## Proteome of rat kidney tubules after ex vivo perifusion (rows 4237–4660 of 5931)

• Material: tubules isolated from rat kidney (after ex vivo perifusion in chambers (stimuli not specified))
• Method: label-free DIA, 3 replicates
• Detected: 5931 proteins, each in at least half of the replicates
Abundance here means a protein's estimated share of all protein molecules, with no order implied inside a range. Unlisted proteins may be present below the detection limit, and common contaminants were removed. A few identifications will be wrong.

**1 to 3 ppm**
gene name	accession	description
6430548M08Rikl	D4A3C2	Similar to RIKEN cDNA 6430548M08
AABR07034438.1	M0R9B9	UBX domain protein 7
Aasdhppt	B2RYJ4	L-aminoadipate-semialdehyde dehydrogenase-phosphopantetheinyl transferase
Abca8a	D3ZCF8	ATP-binding cassette, subfamily A (ABC1), member 8a
Abcd4	D4A576	ATP binding cassette subfamily D member 4
Abi2	A0A8I5ZLD3	Abl-interactor 2
Abi3	Q6AYC6	ABI family, member 3
Abl1	E9PT20	Tyrosine-protein kinase
Ablim3	A0A0G2K875	Actin binding LIM protein family, member 3
Acot11	F1LX28	Acyl-CoA thioesterase 11
Acot12	Q99NB7	Acetyl-coenzyme A thioesterase
Adam9	E9PTA4	ADAM metallopeptidase domain 9
Adck2	D3ZRE6	NADH:ubiquinone oxidoreductase subunit B2
Adnp	Q9JKL8	Activity-dependent neuroprotector homeobox protein
Afap1l2	A0A8I6ARV2	Actin filament associated protein 1-like 2
Aftph	D3ZQQ1	Aftiphilin
Ago1	A0A8I5ZP12	Argonaute RISC component 1
Akr1c9	P23457	3-alpha-hydroxysteroid dehydrogenase
Akt2	P47197	RAC-beta serine/threonine-protein kinase
Aldh1a2	Q63639	Retinal dehydrogenase 2
Aldh3b1	Q5XI42	Aldehyde dehydrogenase family 3 member B1
Anapc13	D4A427	Anaphase-promoting complex subunit 13
Anapc2	F7EWF8	Anaphase-promoting complex subunit 2
Ankhd1	A0A0G2K916	Eukaryotic translation initiation factor 4E binding protein 3
Ankrd28	A0A8I5ZRD0	Ankyrin repeat domain 28
Anks1a	A0A0G2K2G7	Ankyrin repeat and sterile alpha motif domain containing 1A
Anp32e	Q5XIE0	Acidic leucine-rich nuclear phosphoprotein 32 family member E
Arb2a	A0A8I6GH74	Family with sequence similarity 172, member A
Arhgap10	D4AB50	Rho GTPase activating protein 10
Arhgap12	D3ZDI5	Rho GTPase activating protein 12
Arhgef10l	M0RBM9	Rho guanine nucleotide exchange factor 10 like
Arhgef11	Q9ES67	Rho guanine nucleotide exchange factor 11
Arid1a	A0A8I6AJE2	AT-rich interaction domain 1A
Ark2n	D4A3X1	RIKEN cDNA 8030462N17 gene
Armc8	F1M943	Armadillo repeat-containing protein 8
Armt1	Q6AYT5	Damage-control phosphatase ARMT1
Asap2	A0A8I5ZL33	ArfGAP with SH3 domain, ankyrin repeat and PH domain 2
Ash2l	D3ZTV7	ASH2 like histone lysine methyltransferase complex subunit
Atp23	M0R4I7	Mitochondrial inner membrane protease ATP23
Atxn2	A0A8I6ATU9	Ataxin 2
Avl9	A0A8I5ZNY0	AVL9 cell migration associated
B3glct	A0A0G2JUT7	Beta 3-glucosyltransferase
B4gat1	D3ZHA1	Beta-1,4-glucuronyltransferase 1
Babam2	Q6P7Q1	BRISC and BRCA1-A complex member 2
Bad	O35147	Bcl2-associated agonist of cell death
Bcas3	A0A8I6A420	BCAS3, microtubule associated cell migration factor
Birc6	A0A0G2JZ53	Baculoviral IAP repeat-containing 6
Bok	Q792S6	Bcl-2-related ovarian killer protein
Borcs6	Q66H43	BLOC-1-related complex subunit 6
Brcc3	B2RYM5	Lys-63-specific deubiquitinase BRCC36
Brd2	Q6MGA9	Bromodomain-containing protein 2
Camk1	Q63450	Calcium/calmodulin-dependent protein kinase type 1
Camk1d	A0A8I6AUH0	Calcium/calmodulin-dependent protein kinase ID
Carmil1	A0A0G2JXG7	Capping protein regulator and myosin 1 linker 1
Ccdc102a	D3ZSR7	Coiled-coil domain-containing protein 102A
Ccl9	Q5FVN3	C-C motif chemokine ligand 9
Ccpg1	A0A8I5ZKK0	Cell cycle progression 1
Cd44	P26051	CD44 antigen
Cdc42bpa	O54874	Serine/threonine-protein kinase MRCK alpha
Cdh6	P55280	Cadherin-6
Cdk2	Q63699	Cyclin-dependent kinase 2
Cdkn2aip	Q5U2X0	CDKN2A-interacting protein
Cds1	O35052	Phosphatidate cytidylyltransferase 1
Cep135	D3ZI35	Centrosomal protein 135
Cfd	P32038	Complement factor D
Chmp7	D4A7H9	Charged multivesicular body protein 7
Clasp1	F1LNQ9	Cytoplasmic linker associated protein 1
Cnot9	Q5PQL2	CCR4-NOT transcription complex subunit 9
Coil	E9PTJ1	Coilin
Col15a1	A0A0G2JV12	Collagen type XV alpha 1 chain
Col2a1	P05539	Collagen alpha-1(II) chain
Col5a1	Q9JI03	Collagen alpha-1(V) chain
Cpsf1	A0A0G2JYV2	Cleavage and polyadenylation specific factor 1
Cpt1b	Q63704	Carnitine O-palmitoyltransferase 1, muscle isoform
Crb2	D4A3W2	Crumbs cell polarity complex component 2
Crnkl1	P63155	Crooked neck-like protein 1
Crot	P11466	Peroxisomal carnitine O-octanoyltransferase
Crp	P48199	C-reactive protein
Cstf3	F1M4W7	Cleavage stimulation factor subunit 3
Ctnna3	A0A0G2JX81	Catenin alpha 3
Ctr9	G3V897	CTR9 homolog, Paf1/RNA polymerase II complex component
Cyp2d4	Q64680	Cytochrome P450 2D4
Cyp4b1	P15129	Cytochrome P450 4B1
Daam2	A0A8I6B158	Dishevelled associated activator of morphogenesis 2
Dda1	D4AED2	DET1- and DDB1-associated protein 1
Ddi2	A0A8I5Y0Y2	DNA damage inducible 1 homolog 2
Ddx39a	Q5U216	ATP-dependent RNA helicase DDX39A
Ddx50	A0A8I6AUH3	RNA helicase
Dgkz	O08560	Diacylglycerol kinase zeta
Dhx16	Q6MG13	RNA helicase
Dip2a	F1LZ43	Disco-interacting protein 2 homolog A
Dip2b	A0A0G2JY22	Disco-interacting protein 2 homolog B
Dis3l2	A0A0G2K6W6	DIS3-like exonuclease 2
Dmd	P11530	Dystrophin
Dnajc1	F1LVX1	DnaJ heat shock protein family (Hsp40) member C1
Dohh	Q5PPJ4	Deoxyhypusine hydroxylase
Dpp9	A0A8I6GBE0	dipeptidyl-peptidase IV
Dpy19l3	D4A9G5	Dpy-19 like C-mannosyltransferase 3
Dpyd	O89000	Dihydropyrimidine dehydrogenase [NADP(+)]
Drap1	A0JPP1	Dr1-associated corepressor
Dst	A0A8I5ZQD4	Dystonin
Dus3l	Q3KRC5	tRNA-dihydrouridine(47) synthase [NAD(P)(+)]-like
Edc3	F1M7Z1	Enhancer of mRNA-decapping protein 3
Efhd1	D4A9T5	EF-hand domain family, member D1
Efnb1	P52796	Ephrin-B1
Eif2b3	P70541	Translation initiation factor eIF2B subunit gamma
Elovl5	Q920L7	Very long chain fatty acid elongase 5
Eml4	A0A0G2K2Z0	EMAP like 4
Engase	D4AE03	mannosyl-glycoprotein endo-beta-N-acetylglucosaminidase
Enpp4	D4A2W1	bis(5'-adenosyl)-triphosphatase
Epb42	A6HPL9	Erythrocyte membrane protein band 4.2
Epn3	Q4V882	Epsin-3
Erbb2	P06494	Receptor tyrosine-protein kinase erbB-2
Erbb3	Q62799	Receptor tyrosine-protein kinase erbB-3
Erg	A0A8I5ZMT0	ETS transcription factor ERG
Exosc8	D4AE98	Ribosomal RNA-processing protein 43
Exosc9	Q4QR75	Exosome complex component RRP45
F10	Q63207	Coagulation factor X
Fam114a2	A0A8I6APK7	Family with sequence similarity 114, member A2
Fam120c	A0A8I6A052	Family with sequence similarity 120C
Fam171a1	A0A8I6AEW7	Family with sequence similarity 171, member A1
Fam32a	B2RYG1	Protein FAM32A
Fbxw17	D3Z9G1	F-box and WD-40 domain protein 17
Fcgrt	P13599	IgG receptor FcRn large subunit p51
Fgd4	O88387	FYVE, RhoGEF and PH domain-containing protein 4
Fgd5	A0A8I5ZMC4	FYVE, RhoGEF and PH domain containing 5
Fgf1	P61149	Fibroblast growth factor 1
Fhod1	A0A0G2JZ38	Formin homology 2 domain containing 1
Fibp	A0A8J8Y8E0	FGF1 intracellular binding protein
Fnbp1	Q8R511	Formin-binding protein 1
Fndc3a	A0A8I5ZVT2	Fibronectin type III domain containing 3a
Frem2	D3ZG74	FRAS1 related extracellular matrix 2
Fyn	Q62844	Tyrosine-protein kinase Fyn
Gatad2b	Q4V8E1	GATA zinc finger domain containing 2B
Gcc1	D3ZPA1	GRIP and coiled-coil domain containing 1
Get1	Q6P6S5	Guided entry of tail-anchored proteins factor 1
Glt8d1	Q6AYF6	Glycosyltransferase 8 domain-containing protein 1
Gnpat	Q9ES71	Dihydroxyacetone phosphate acyltransferase
Gramd1b	A0A8I6A887	GRAM domain containing 1B
Grb7	Q9QZC5	Growth factor receptor-bound protein 7
Grm3	P31422	Metabotropic glutamate receptor 3
Grn	P23785	Progranulin
Gtf2f1	Q6AY96	General transcription factor IIF subunit 1
Gtf2f2	Q01750	General transcription factor IIF subunit 2
Gtf3c1	Q63505	General transcription factor 3C polypeptide 1
Habp4	A1L1K8	Intracellular hyaluronan-binding protein 4
Hbe1	O88752	Globin b1
Hdac2	F7ENH8	Histone deacetylase 2
Heatr5a	A0A8I6AF96	HEAT repeat containing 5A
Hebp1	B4F7C7	Heme-binding protein 1
Hexim1	Q5M9G1	Protein HEXIM1
Hmbox1	A0A8I6GJY0	Homeobox containing 1
Hmga2	O88791	High mobility group AT-hook 2
Hnf1a	P15257	Hepatocyte nuclear factor 1-alpha
Hoxd8	A0A8I5ZP54	Homeobox protein Hox-D8
Hpdl	Q5XIH9	4-hydroxyphenylpyruvate dioxygenase-like protein
Hspa2	P14659	Heat shock-related 70 kDa protein 2
Htra1	Q9QZK5	Serine protease HTRA1
Ifit2	Q4V8H9	Interferon-induced protein with tetratricopeptide repeats 2
Ift74	Q5XIR2	Intraflagellar transport 74
Igh-1a	P20761	Ig gamma-2B chain C region
Il6st	P40190	Interleukin-6 receptor subunit beta
Inhbe	O88959	Inhibin beta E chain
Inpp4a	Q62784	Inositol polyphosphate-4-phosphatase type I A
Insr	P15127	Insulin receptor
Ints7	D4ADS6	Integrator complex subunit 7
Iqsec2	A0A8I6GKX8	IQ motif and Sec7 domain ArfGEF 2
Irgm	Q6AYC2	Immunity-related GTPase family M protein
Irgq	A0A8I5ZUT2	Immunity-related GTPase Q
Itfg1	Q8R4E1	T-cell immunomodulatory protein
Itga5	A0A8I5YCC9	Integrin subunit alpha 5
Itgb2	B2RYB8	Integrin beta
Itih4	Q5EBC0	Inter-alpha-trypsin inhibitor heavy chain 4
Itpr2	P29995	Inositol 1,4,5-trisphosphate-gated calcium channel ITPR2
Itsn1	Q9WVE9	Intersectin-1
Iws1	Q3SWT4	Protein IWS1 homolog
Jak1	A0A8I6AM23	Tyrosine-protein kinase
Jchain	G3V6G1	Joining chain of multimeric IgA and IgM
Kank4	A0A8I6A9C5	KN motif and ankyrin repeat domains 4
Keap1	P57790	Kelch-like ECH-associated protein 1
Khdrbs3	Q9JLP1	KH domain-containing, RNA-binding, signal transduction-associated protein 3
Kif12	G3V6Y3	Kinesin-like protein
Kif1c	O35787	Kinesin-like protein KIF1C
Kif21a	D3ZCG2	Kinesin family member 21A
Kifc1	Q5XI63	Kinesin-like protein KIFC1
Kpna5	Q56R16	Importin subunit alpha-6
Kpna6	A0A0G2JZS1	Importin subunit alpha
Lama2	A0A0G2JWX2	Laminin subunit alpha 2
Lancl2	Q68FQ9	LanC lantibiotic synthetase component C-like 2 (Bacterial)
Large1	A0A0G2K618	LARGE xylosyl- and glucuronyltransferase 1
Lbp	Q63313	Lipopolysaccharide-binding protein
Lect2	D4A526	Leukocyte cell-derived chemotaxin 2
Lgals8	Q62665	Galectin-8
Lig3	A0A0G2JV76	DNA ligase
Limd1	B5DEH0	LIM domain-containing protein 1
Lims2	A0A0G2KAE1	LIM and senescent cell antigen-like-containing domain protein
Lpl	Q06000	Lipoprotein lipase
Lum	P51886	Lumican
Maea	Q5RKJ1	E3 ubiquitin-protein transferase MAEA
Map6	Q63560	Microtubule-associated protein 6
Mapk10	P49187	Mitogen-activated protein kinase 10
Mapkapk3	Q66H84	MAP kinase-activated protein kinase 3
Mb21d2	D4ACS3	Mab-21 domain containing 2
Mbl1	P19999	Mannose-binding protein A
Mboat2	Q3T1J2	Membrane-bound glycerophospholipid O-acyltransferase 2
Mboat7	G3V7N6	Lysophospholipid acyltransferase 7
Mcc	A0A0G2K098	MCC regulator of WNT signaling pathway
Mcrip2	A0A8I6A8M7	MAPK regulated co-repressor interacting protein 2
Mfsd4b2l2	M0RAV5	Similar to Na+ dependent glucose transporter 1
Mindy2	D3ZWA1	Ubiquitin carboxyl-terminal hydrolase
Mlst8	Q9Z2K5	Target of rapamycin complex subunit LST8
Mms19	M0R6T4	MMS19 nucleotide excision repair protein
Mpdz	O55164	Multiple PDZ domain protein
Mphosph10	G3V968	U3 small nucleolar ribonucleoprotein protein MPP10
Mphosph6	M0RDX0	M phase phosphoprotein 6
Mpp7	Q5U2Y3	MAGUK p55 subfamily member 7
Mrrf	Q5RKI9	Ribosome-recycling factor, mitochondrial
Mrs2	Q9ET09	Magnesium transporter MRS2 homolog, mitochondrial
Mtmr1	A0A8I5Y1D5	phosphatidylinositol-3,5-bisphosphate 3-phosphatase
Mtss2	D4A3S6	MTSS I-BAR domain containing 2
Mtus1	Q6IMY1	Microtubule-associated tumor suppressor 1 homolog
Mup18	A0A8I5YBU2	Major urinary protein 4
Myo15b	D3ZUF0	Myosin XVB
Ncam1	P13596	Neural cell adhesion molecule 1
Ndst1	Q02353	Bifunctional heparan sulfate N-deacetylase/N-sulfotransferase 1
Nhp2	A6HE60	H/ACA ribonucleoprotein complex subunit 2
Nipbl	A0A8I6AXR8	Nipped-B protein
Nkrf	A0A0U1RRZ3	NFKB repressing factor
Npr3	P41740	Atrial natriuretic peptide receptor 3
Nqo2	Q6AY80	Ribosyldihydronicotinamide dehydrogenase [quinone]
Nrgn	Q04940	Neurogranin
Nsd3	A0A0G2K001	Nuclear receptor binding SET domain protein 3
Nudt16	G3V7P6	U8 snoRNA-decapping enzyme
Nudt3	Q566C7	Diphosphoinositol polyphosphate phosphohydrolase 1
Nup50	O08587	Nuclear pore complex protein Nup50
Oas1a	Q05961	2'-5'-oligoadenylate synthase 1A
Ogfr	Q9QXY4	Opioid growth factor receptor
Ogfrl1	Q4KLH3	Opioid growth factor receptor-like protein 1
Osbpl9	F1LRE5	Oxysterol-binding protein
Otud4	F1M7Q7	ubiquitinyl hydrolase 1
P20762	P20762	Ig gamma-2C chain C region
Pacc1	Q66H28	Proton-activated chloride channel
Paf1	Q4V886	RNA polymerase II-associated factor 1 homolog
Pak1	P35465	Serine/threonine-protein kinase PAK 1
Pak4	B5DF62	non-specific serine/threonine protein kinase
Papola	A0A8I6G751	Poly(A) polymerase
Parg	Q9QYM2	Poly(ADP-ribose) glycohydrolase
Parp14	F1LZ05	Poly [ADP-ribose] polymerase
Pde2a	Q01062	cGMP-dependent 3',5'-cyclic phosphodiesterase
Pdzd8	D3ZXY2	PDZ domain containing 8
Pex10	D3ZC81	RING-type E3 ubiquitin transferase
Pfkfb4	P25114	6-phosphofructo-2-kinase/fructose-2,6-bisphosphatase 4
Phaf1	O08654	Phagosome assembly factor 1
Phax	Q63068	Phosphorylated adapter RNA export protein
Phf10	Q4V7A6	PHD finger protein 10
Phkb	A0A8J8YFM3	Phosphorylase b kinase regulatory subunit
Pigk	A6HWM4	GPI-anchor transamidase
Pigt	D4A604	Phosphatidylinositol glycan anchor biosynthesis, class T
Pih1d1	Q4V7F5	PIH1 domain-containing protein 1
Pik3c2a	D3ZTF6	Phosphatidylinositol-4-phosphate 3-kinase, catalytic subunit type 2 alpha
Pik3r1	Q63787	Phosphatidylinositol 3-kinase regulatory subunit alpha
Pik3r4	P0C0R5	Phosphoinositide 3-kinase regulatory subunit 4
Pikfyve	D3ZYT8	1-phosphatidylinositol-3-phosphate 5-kinase
Pkd2	D4A5F1	Polycystin-2
Pla2g15	Q675A5	Lysosomal phospholipase A and acyltransferase
Pla2g4a	P50393	Cytosolic phospholipase A2
Plcg1	P10686	1-phosphatidylinositol 4,5-bisphosphate phosphodiesterase gamma-1
Pld1	P70496	Phospholipase D1
Plekha1	A0A0G2K1A8	Pleckstrin homology domain containing A1
Plod1	Q63321	Procollagen-lysine,2-oxoglutarate 5-dioxygenase 1
Plscr4	G3V719	Phospholipid scramblase
Pno1	Q6VBQ8	RNA-binding protein PNO1
Pnpla7	Q5BK26	Patatin-like phospholipase domain-containing protein 7
Pole3	Q642A5	DNA polymerase epsilon subunit 3
Ppan	Q5FVQ2	Peter pan homolog
Ppp1r12c	A0A0G2K4R1	Protein phosphatase 1 regulatory subunit
Ppp1r14b	Q8K3F3	Protein phosphatase 1 regulatory subunit 14B
Ppp2r5d	A0A8I6A6K6	Serine/threonine-protein phosphatase 2A 56 kDa regulatory subunit
Ppp4r2	D4A8H5	Protein phosphatase 4, regulatory subunit 2
Ppt2	O70489	Lysosomal thioesterase PPT2
Prkcb	P68403	Protein kinase C beta type
Prpf38a	D3ZGL5	Pre-mRNA-splicing factor 38A
Prpf40b	A0A8I5ZQT3	Pre-mRNA processing factor 40 homolog B
Prrc2a	Q6MG48	Protein PRRC2A
Ptk2b	P70600	Protein-tyrosine kinase 2-beta
Ptprd	A0A8I6A1V1	protein-tyrosine-phosphatase
Ptprm	A0A0G2K8V0	protein-tyrosine-phosphatase
Qrich1	A0A8I6AW46	Glutamine-rich 1
Rabep1	O35550	Rab GTPase-binding effector protein 1
Rabgef1	A0A8I6ABA8	RAB guanine nucleotide exchange factor 1
Raf1	P11345	RAF proto-oncogene serine/threonine-protein kinase
Ralgapa2	P86411	Ral GTPase-activating protein subunit alpha-2
Rbm22	Q4V7D7	Pre-mRNA-splicing factor RBM22
Rbm26	D3ZRC3	RNA binding motif protein 26
Rbm5	B2GV05	RNA-binding protein 5
Rcc1l	D4AE90	RCC1 like
Rem1	A6KHP5	GTP-binding protein
Reps1	A0A8I6GJC5	RALBP1 associated Eps domain containing 1
Retn	Q8K4J7	Resistin
Retreg3	B2GV94	Fam134c protein
Rfc2	Q641W4	Replication factor C subunit 2
Rfc4	B4F778	Replication factor C subunit 4
Rft1	D4A6W4	Protein RFT1 homolog
Rftn1	G3V7I2	Raftlin lipid raft linker 1
Rgs3	P49797	Regulator of G-protein signaling 3
Rictor	A0A8I5ZNG4	RPTOR independent companion of MTOR, complex 2
Ring1	Q6MGB6	E3 ubiquitin-protein ligase RING1
Rint1	A0A8I5ZVY6	RAD50 interactor 1
Rmc1	Q5PPI8	Regulator of MON1-CCZ1
Rnaseh2c	D4A434	Ribonuclease H2, subunit C
Rnf2	Q4KLY4	E3 ubiquitin-protein ligase RING2
Rps26	P62856	Small ribosomal subunit protein eS26
Rrp12	M0R3M8	Ribosomal RNA processing 12
Rrp9	B0BND5	Ribosomal RNA processing 9, U3 small nucleolar RNA binding protein
Rxra	Q05343	Retinoic acid receptor RXR-alpha
Rxylt1	F7EM09	Ribitol xylosyltransferase 1
Saraf	Q6AYN2	Store-operated calcium entry-associated regulatory factor
Scaf11	D4ABH1	SR-related CTD-associated factor 11
Scaf4	Q63627	SR-related and CTD-associated factor 4
Scfd2	Q5U2R9	Sec1 family domain containing 2
Sde2	Q5BJN8	UBL fusion protein SDE2
Sema3g	F1LNH0	Semaphorin 3G
Senp1	F1LVT6	SUMO specific peptidase 1
Serpina3c	A0A0G2JSK1	Serine (or cysteine) proteinase inhibitor, clade A, member 3C
Serpinb8	D3ZHB5	Serpin family B member 8
Sh3gl2	O35179	Endophilin-A1
Sh3kbp1	Q925Q9	SH3 domain-containing kinase-binding protein 1
Shoc2	Q6AYI5	Leucine-rich repeat protein SHOC-2
Shroom2	Q7TP36	Protein Shroom2
Slc1a4	A6JQ21	Amino acid transporter
Slc25a28	G3V865	Solute carrier family 25 member 28
Slc25a32	B2GV53	Solute carrier family 25 member 32
Slc30a1	Q62720	Proton-coupled zinc antiporter SLC30A1
Slc44a1	Q8VII6	Choline transporter-like protein 1
Slc4a2	P23347	Anion exchange protein 2
Slc6a13	P31646	Sodium- and chloride-dependent GABA transporter 2
Slc9a1	P26431	Sodium/hydrogen exchanger 1
Slco4c1	Q71MB6	Solute carrier organic anion transporter family member 4C1
Smarcc1	A0A8I6AMA8	SWI/SNF related, matrix associated, actin dependent regulator of chromatin, subfamily c, member 1
Smsl1	A0A8I5YBN5	Similar to spermine synthase
Smu1	Q99M63	WD40 repeat-containing protein SMU1
Snip1	Q5M9G6	Smad nuclear interacting protein 1
Sorl1	P0DSP1	Sortilin-related receptor
Sort1	O54861	Sortilin
Specc1l	Q2KN99	Cytospin-A
Spns1	Q2YDU8	Protein spinster homolog 1
Sptb	A0A8I6AWM3	Spectrin beta chain
Srbd1	D4A9B0	S1 RNA binding domain 1
Srr	Q76EQ0	Serine racemase
Ss18	D4ABC5	SS18 subunit of BAF chromatin remodeling complex
Stag2	D3ZXT2	Cohesin subunit SA
Stard5	D3ZN38	StAR-related lipid transfer domain containing 5
Stard7	A0A8I6ATX5	StAR-related lipid transfer domain containing 7
Steap4	Q4V8K1	Metalloreductase STEAP4
Stim2	A0A8I6A6S4	Stromal interaction molecule 2
Stk39	O88506	STE20/SPS1-related proline-alanine-rich protein kinase
Ston1	A0A8I6A974	Stonin-1
Susd3	D3Z8I2	Sushi domain containing 3
Svil	A0A8I6GFU3	Supervillin
Syf2	Q4QRB2	Pre-mRNA-splicing factor SYF2
Sympk	A0A0G2K1E5	Symplekin scaffold protein
Syvn1	F7FG68	RING-type E3 ubiquitin transferase
Tab1	A0A0U1RRU5	TGF-beta activated kinase 1/MAP3K7 binding protein 1
Taf15	B2RYG5	TATA-box binding protein associated factor 15
Tanc1	Q6F6B3	Protein TANC1
Tax1bp1	Q66HA4	Tax1-binding protein 1 homolog
Tbc1d1	A0A8I5ZMX5	TBC1 domain family member 1
Tbc1d15	F7EZ89	TBC1 domain family, member 15
Tbc1d17	A6JAS9	TBC1 domain family, member 17
Tbc1d2	B5DFA1	TBC1 domain family member 2A
Tcf25	A0A8I6ASZ5	Ribosome quality control complex subunit TCF25
Tefm	Q4KM51	Transcription elongation factor, mitochondrial
Tfip11	Q5U2Y6	Tuftelin-interacting protein 11
Thbd	O35370	Thrombomodulin
Thbs1	A0A0G2JV24	Thrombospondin 1
Thoc2	A0A0G2K8V3	THO complex subunit 2
Tmem209	Q68FR5	Transmembrane protein 209
Tmem259	F1LPC5	Transmembrane protein 259
Tmem9b	D3ZW49	TMEM9 domain family, member B
Tmf1	A0A0G2JZ48	TATA element modulatory factor 1
Tnpo2	D3ZER6	Transportin 2
Tomm40l	A4F267	Mitochondrial import receptor subunit TOM40B
Tor1a	Q68G38	Torsin-1A
Tpk1	B5DEJ6	Thiamine pyrophosphokinase
Trim21	D4ACF2	RING-type E3 ubiquitin transferase
Tubb1	M0R8B6	Tubulin beta chain
Ube4b	F1M8V2	Ubiquitin conjugation factor E4
Ubqln4	D4A3P1	Ubiquilin 4
Uchl1	Q00981	Ubiquitin carboxyl-terminal hydrolase isozyme L1
Uckl1	A0A8I5ZVU1	Uridine-cytidine kinase
Uprt	A0A8I6G3Q5	Uracil phosphoribosyltransferase homolog
Usp19	Q6J1Y9	Ubiquitin carboxyl-terminal hydrolase 19
Usp39	B2GV41	ubiquitinyl hydrolase 1
Usp46	F1M625	Ubiquitin carboxyl-terminal hydrolase 46
Usp6nl	D3ZL57	USP6 N-terminal like
Vcpip1	Q8CF97	Deubiquitinating protein VCPIP1
Vmp1	Q91ZQ0	Vacuole membrane protein 1
Vps39	A0A0G2KA50	VPS39 subunit of HOPS complex
Vps41	A0A8I5ZWM9	Vacuolar protein sorting-associated protein 41 homolog
Vps50	F1LSG8	Syndetin
Vps53	D3ZPE5	Vacuolar protein sorting-associated protein 53 homolog
Vti1a	Q9JI51	Vesicle transport through interaction with t-SNAREs homolog 1A
Vwa1	Q642A6	von Willebrand factor A domain-containing protein 1
Wdr26	F1LTR1	WD repeat-containing protein 26
Wdr5	Q498M4	WD repeat-containing protein 5
Wdr7	Q9ERH3	WD repeat-containing protein 7
Wwp1	F7FIK1	HECT-type E3 ubiquitin transferase
Wwp2	B4F767	E3 ubiquitin-protein ligase
Xpo4	D3ZQI6	Exportin-4
Xpo5	D3ZQE8	Exportin 5
Xpot	A0A8I6AHQ9	Exportin-T
Yipf1	Q6P6G5	Protein YIPF1
Zc3h15	Q6U6G5	Zinc finger CCCH domain-containing protein 15
Zc3h7b	A0A8I5ZUE7	Zinc finger CCCH-type containing 7B
Zc3hav1	Q8K3Y6	Zinc finger CCCH-type antiviral protein 1
Zdhhc17	E9PTT0	Palmitoyltransferase ZDHHC17
Zfand3	Q5U2M7	AN1-type zinc finger protein 3
Zfyve1	D4A3T4	Zinc finger FYVE-type containing 1
Zfyve16	D4ADF6	Zinc finger FYVE-type containing 16
Zg16	Q8CJD3	Zymogen granule membrane protein 16
Zhx3	Q80Z36	Zinc fingers and homeoboxes protein 3
Znf143	Q5XIU2	Zinc finger protein 143
Znrd2	D3ZG88	Zinc ribbon domain containing 2
Zzef1	D3ZG78	Zinc finger ZZ-type and EF-hand domain containing 1